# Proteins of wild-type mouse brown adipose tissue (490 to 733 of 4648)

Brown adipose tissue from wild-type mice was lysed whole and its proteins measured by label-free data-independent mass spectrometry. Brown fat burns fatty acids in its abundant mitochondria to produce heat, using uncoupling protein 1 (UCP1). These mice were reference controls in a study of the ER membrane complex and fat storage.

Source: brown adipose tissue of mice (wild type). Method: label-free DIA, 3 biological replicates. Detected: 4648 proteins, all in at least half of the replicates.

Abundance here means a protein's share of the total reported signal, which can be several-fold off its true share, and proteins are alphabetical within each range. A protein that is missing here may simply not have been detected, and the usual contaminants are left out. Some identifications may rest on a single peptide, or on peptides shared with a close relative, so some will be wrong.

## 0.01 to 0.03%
symbol	name
Abhd11	sn-1-specific diacylglycerol lipase ABHD11
Abhd5	1-acylglycerol-3-phosphate O-acyltransferase ABHD5
Acad9	Complex I assembly factor ACAD9, mitochondrial
Acot2	Acyl-coenzyme A thioesterase 2, mitochondrial
Acot9	Acyl-coenzyme A thioesterase 9, mitochondrial
Acsf2	Medium-chain acyl-CoA ligase ACSF2, mitochondrial
Acsf3	Malonate--CoA ligase ACSF3, mitochondrial
Acsl5	Long-chain-fatty-acid--CoA ligase 5
Acsm3	Acyl-coenzyme A synthetase ACSM3, mitochondrial
Acss3	Acyl-CoA synthetase short-chain family member 3, mitochondrial
Acta2	Actin, aortic smooth muscle
Actn3/Actn4/Actn1/…	Alpha-actinin-3
Actn4/Actn1	Alpha-actinin-4
Actr2	Actin-related protein 2
Adss1	Adenylosuccinate synthetase isozyme 1
Ahcy	Adenosylhomocysteinase
Ahcyl1	S-adenosylhomocysteine hydrolase-like protein 1
Aifm2	Ferroptosis suppressor protein 1
Ak1	Adenylate kinase isoenzyme 1
Akr1a1	Aldo-keto reductase family 1 member A1
Akr1b1	Aldo-keto reductase family 1 member B1
Akr7a2	Aflatoxin B1 aldehyde reductase member 2
Aldh1l1	Cytosolic 10-formyltetrahydrofolate dehydrogenase
Aldh9a1	4-trimethylaminobutyraldehyde dehydrogenase
Apmap	Adipocyte plasma membrane-associated protein
Arpc2	Actin-related protein 2/3 complex subunit 2
Arpc4	Actin-related protein 2/3 complex subunit 4
Aspn	Asporin
Atad3a	ATPase family AAA domain-containing protein 3A
Atp1b3	Sodium/potassium-transporting ATPase subunit beta-3
Atp5f1d	ATP synthase F(1) complex subunit delta, mitochondrial
Atp5me	ATP synthase F(0) complex subunit e, mitochondrial
Bcap31	B-cell receptor-associated protein 31
Bcl2l13	Bcl-2-like protein 13
Bphl	Serine hydrolase BPHL
C1qbp	Complement component 1 Q subcomponent-binding protein, mitochondrial
Ca4	Carbonic anhydrase 4
Ca5b	Carbonic anhydrase 5B, mitochondrial
Calu	Calumenin
Capzb	F-actin-capping protein subunit beta
Carhsp1	Calcium-regulated heat stable protein 1
Cat	Catalase
Cav2	Caveolin-2
Cbr1	Carbonyl reductase [NADPH] 1
Cct8	T-complex protein 1 subunit theta
Cd81	CD81 antigen
Cenpv	Centromere protein V
Cfl1/Cfl2	Cofilin-1
Chchd2	Coiled-coil-helix-coiled-coil-helix domain-containing protein 2
Chdh	Choline dehydrogenase, mitochondrial
Cisd3	CDGSH iron-sulfur domain-containing protein 3, mitochondrial
Clic5	Chloride intracellular channel protein 5
Cmbl	Carboxymethylenebutenolidase homolog
Cmpk1	UMP-CMP kinase
Col1a1	Collagen alpha-1(I) chain
Cops2	COP9 signalosome complex subunit 2
Coq3	Ubiquinone biosynthesis O-methyltransferase, mitochondrial
Cox7a2l	Cytochrome c oxidase subunit 7A2-like, mitochondrial
Crocc	Rootletin
Cyb5a	Cytochrome b5
Ddx17/Ddx5/Ddx3y/…	Probable ATP-dependent RNA helicase DDX17
Ddx39a/Ddx39b	ATP-dependent RNA helicase DDX39A
Dhrs7	Dehydrogenase/reductase SDR family member 7
Dhrs7b	Dehydrogenase/reductase SDR family member 7B
Dpysl2	Dihydropyrimidinase-related protein 2
Dync1h1	Cytoplasmic dynein 1 heavy chain 1
Eci2	Enoyl-CoA delta isomerase 2
Eef1b	Elongation factor 1-beta
Eef1d	Elongation factor 1-delta
Ehd1	EH domain-containing protein 1
Ehd3/Ehd1	EH domain-containing protein 3
Eif4a1	Eukaryotic initiation factor 4A-I
Etfrf1	Electron transfer flavoprotein regulatory factor 1
F13a1	Coagulation factor XIII A chain
Fah	Fumarylacetoacetase
Fahd2a	Oxaloacetate tautomerase Fahd2a, mitochondrial
Fau	Ubiquitin-like FUBI-ribosomal protein eS30 fusion protein
Fgb	Fibrinogen beta chain
Fkbp2	Peptidyl-prolyl cis-trans isomerase FKBP2
G6pd2/G6pdx	Glucose-6-phosphate 1-dehydrogenase 2
Ganab	Neutral alpha-glucosidase AB
Gdi2	Rab GDP dissociation inhibitor beta
Get3	ATPase GET3
Gfm2	Ribosome-releasing factor 2, mitochondrial
Gnai2	Guanine nucleotide-binding protein G(i) subunit alpha-2
Gnas	Guanine nucleotide-binding protein G(s) subunit alpha isoforms short
Gnb2	Guanine nucleotide-binding protein G(I)/G(S)/G(T) subunit beta-2
Grin2c	Glutamate receptor ionotropic, NMDA 2C
Grpel1	GrpE protein homolog 1, mitochondrial
Gsn	Gelsolin
Gsta4	Glutathione S-transferase A4
Gstk1	Glutathione S-transferase kappa 1
Gys1	Glycogen [starch] synthase, muscle
H2-L/H2-Q10/H2-D1/…	H-2 class I histocompatibility antigen, L-D alpha chain
Hint1	Adenosine 5'-monophosphoramidase HINT1
Hist2h2aa1	Histone H2A type 2-A
Hnrnpa3	Heterogeneous nuclear ribonucleoprotein A3
Hnrnpab	Heterogeneous nuclear ribonucleoprotein A/B
Hnrnpc	Heterogeneous nuclear ribonucleoproteins C1/C2
Hnrnpd	Heterogeneous nuclear ribonucleoprotein D0
Hnrnpu	Heterogeneous nuclear ribonucleoprotein U
Hsd11b1	11-beta-hydroxysteroid dehydrogenase 1
Hsd17b4	Peroxisomal multifunctional enzyme type 2
Hspa12a	Heat shock 70 kDa protein 12A
Itgb1	Integrin beta-1
Krt18/Krt13/Krt19/…	Keratin, type I cytoskeletal 18
Kyat3	Kynurenine--oxoglutarate transaminase 3
Lamb1	Laminin subunit beta-1
Lpin1	Phosphatidate phosphatase LPIN1
Ly6c1	Lymphocyte antigen 6C1
Lypla1	Acyl-protein thioesterase 1
Macroh2a2/Macroh2a1	Core histone macro-H2A.2
Micos10	MICOS complex subunit Mic10
Mrps21	Small ribosomal subunit protein bS21m
Msn/Rdx	Moesin
Msra	Mitochondrial peptide methionine sulfoxide reductase
mt-Co3	Cytochrome c oxidase subunit 3
mt-Nd3	NADH-ubiquinone oxidoreductase chain 3
Mtarc2	Mitochondrial amidoxime reducing component 2
Mtch1	Mitochondrial carrier homolog 1
Mtfp1	Mitochondrial fission process protein 1
Mtnd4	NADH-ubiquinone oxidoreductase chain 4
Mtx1	Metaxin-1
Mug1	Murinoglobulin-1
Myh14	Myosin-14
Myh3/Myh8/Myh4/…	Myosin-3
Myh9	Myosin-9
Myl12b/Myl9	Myosin regulatory light chain 12B
Naxe	NAD(P)H-hydrate epimerase
Ndrg2	Protein NDRG2
Ndufb1	NADH dehydrogenase [ubiquinone] 1 beta subcomplex subunit 1
Nid1	Nidogen-1
Nid2/Nid1	Nidogen-2
Nipsnap2	Protein NipSnap homolog 2
Nlrx1	NLR family member X1
Pabpc1	Polyadenylate-binding protein 1
Pcbp1	Poly(rC)-binding protein 1
Pcyox1	Prenylcysteine oxidase 1
Pdia6	Protein disulfide-isomerase A6
Pdk4	[Pyruvate dehydrogenase (acetyl-transferring)] kinase isozyme 4, mitochondrial
Pfkp	ATP-dependent 6-phosphofructokinase, platelet type
Pgls	6-phosphogluconolactonase
Pgp	Glycerol-3-phosphate phosphatase
Plbd1	Phospholipase B-like 1
Pnp	Purine nucleoside phosphorylase
Pnpla2	Patatin-like phospholipase domain-containing protein 2
Pnpo	Pyridoxine-5'-phosphate oxidase
Postn	Periostin
Ppa2	Inorganic pyrophosphatase 2, mitochondrial
Prelp	Prolargin
Prkcsh	Glucosidase 2 subunit beta
Psma1	Proteasome subunit alpha type-1
Psma4	Proteasome subunit alpha type-4
Psma7	Proteasome subunit alpha type-7
Psmb1	Proteasome subunit beta type-1
Psmb7	Proteasome subunit beta type-7
Psme1	Proteasome activator complex subunit 1
Ptges2	Prostaglandin E synthase 2
Ptges3	Prostaglandin E synthase 3
Q8CDN1	Uncharacterized protein C3orf20 homolog
Rab10	Ras-related protein Rab-10
Rab18	Ras-related protein Rab-18
Rab1b	Ras-related protein Rab-1B
Rab2a	Ras-related protein Rab-2A
Rab5c/Rab5b/Rab5a	Ras-related protein Rab-5C
Rab7a	Ras-related protein Rab-7a
Rala/Ralb	Ras-related protein Ral-A
Ranbp3	Ran-binding protein 3
Rap1a/Rap1b	Ras-related protein Rap-1A
Rars1	Arginine--tRNA ligase, cytoplasmic
Reep5	Receptor expression-enhancing protein 5
Rhoa	Transforming protein RhoA
Rhob/Rhoc/Rhoa	Rho-related GTP-binding protein RhoB
Rpl10	Large ribosomal subunit protein uL16
Rpl13a	Large ribosomal subunit protein uL13
Rpl17	Large ribosomal subunit protein uL22
Rpl18a	Large ribosomal subunit protein eL20
Rpl19	Large ribosomal subunit protein eL19
Rpl21	Large ribosomal subunit protein eL21
Rpl23a	Large ribosomal subunit protein uL23
Rpl24	Large ribosomal subunit protein eL24
Rpl28	Large ribosomal subunit protein eL28
Rpl31	Large ribosomal subunit protein eL31
Rpl32	Large ribosomal subunit protein eL32
Rpl34	Large ribosomal subunit protein eL34
Rpl35	Large ribosomal subunit protein uL29
Rpl36	Large ribosomal subunit protein eL36
Rpl4	Large ribosomal subunit protein uL4
Rpl5	Large ribosomal subunit protein uL18
Rpl7	Large ribosomal subunit protein uL30
Rpl9	Large ribosomal subunit protein uL6
Rps11	Small ribosomal subunit protein uS17
Rps19	Small ribosomal subunit protein eS19
Rps2	Small ribosomal subunit protein uS5
Rps20	Small ribosomal subunit protein uS10
Rps23	Small ribosomal subunit protein uS12
Rps27/Rps27l	Small ribosomal subunit protein eS27
Rps6	Small ribosomal subunit protein eS6
Rtn3	Reticulon-3
Sar1a/Sar1b	Small COPII coat GTPase SAR1A
Scp2	Sterol carrier protein 2
Selenbp1	Methanethiol oxidase
Serpina1d	Alpha-1-antitrypsin 1-4
Setd3	Actin-histidine N-methyltransferase
Sfxn3	Sideroflexin-3
Sfxn5	Sideroflexin-5
Slc16a1	Monocarboxylate transporter 1
Slc1a5	Neutral amino acid transporter B(0)
Slc25a35	Solute carrier family 25 member 35
Slc25a51	Mitochondrial nicotinamide adenine dinucleotide transporter SLC25A51
Slc2a4	Solute carrier family 2, facilitated glucose transporter member 4
Slc4a1	Band 3 anion transport protein
Spr	Sepiapterin reductase
Sptbn1	Spectrin beta chain, non-erythrocytic 1
Steap4	Metalloreductase STEAP4
Stip1	Stress-induced-phosphoprotein 1
Suox	Sulfite oxidase, mitochondrial
Tagln2	Transgelin-2
Tgm2	Protein-glutamine gamma-glutamyltransferase 2
Timm50	Mitochondrial import inner membrane translocase subunit TIM50
Tln1	Talin-1
Tmed10	Transmembrane emp24 domain-containing protein 10
Tmem109	Voltage-gated monoatomic cation channel TMEM109
Tmem11	Transmembrane protein 11, mitochondrial
Tmem143	Transmembrane protein 143
Tomm20	Mitochondrial import receptor subunit TOM20 homolog
Tomm70	Mitochondrial import receptor subunit TOM70
Tpm1	Tropomyosin alpha-1 chain
Ttr	Transthyretin
Tuba8	Tubulin alpha-8 chain
Tubb2a/Tubb2b	Tubulin beta-2A chain
Tubb4a	Tubulin beta-4A chain
Tubb6	Tubulin beta-6 chain
Uba1	Ubiquitin-like modifier-activating enzyme 1
Ube2n	Ubiquitin-conjugating enzyme E2 N
Ucp3	Putative mitochondrial transporter UCP3
Ugp2	UTP--glucose-1-phosphate uridylyltransferase
Vapa	Vesicle-associated membrane protein-associated protein A
Vcl	Vinculin
Vps26a	Vacuolar protein sorting-associated protein 26A
Vwa8	von Willebrand factor A domain-containing protein 8
Wdr1	WD repeat-containing protein 1
Xdh	Xanthine dehydrogenase/oxidase
Ywhab	14-3-3 protein beta/alpha